== Pseudomonas aeruginosa PA5130 – Rhodanese domain-containing protein ==

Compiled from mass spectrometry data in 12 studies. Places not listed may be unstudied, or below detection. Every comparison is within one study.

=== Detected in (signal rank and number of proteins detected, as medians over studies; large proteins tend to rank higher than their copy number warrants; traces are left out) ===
* cultured cells (Pseudomonas aeruginosa with Pseudomonas phage WCHPA-P1): no. 130 of 3400 (1 study)
* cultured cells (Pseudomonas aeruginosa with Pseudomonas phage phiKZ): no. 530 of 3000 (2 studies, 500 to 560)
* intracellular in epithelial cells (Pseudomonas aeruginosa with Homo sapiens): no. 740 of 4200 (1 study)
* cultured cells: no. 860 of 2800 (9 studies, middle half 700 to 1000)

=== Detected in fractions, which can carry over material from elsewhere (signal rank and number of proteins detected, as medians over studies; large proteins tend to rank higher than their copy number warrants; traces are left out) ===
* cultured cells, extracellular vesicles: no. 350 of 1200 (1 study)

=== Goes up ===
* Pseudomonas aeruginosa clinical isolate LESB58 grown in cation-adjusted Mueller-Hinton broth | carbenicillin (4 h) vs untreated 4 h control | 2.1x (n=4)
* Pseudomonas aeruginosa cultured in LB medium to early stationary phase | oxaborole-resistant mutant 10 vs wild type | 1.5x (n=4)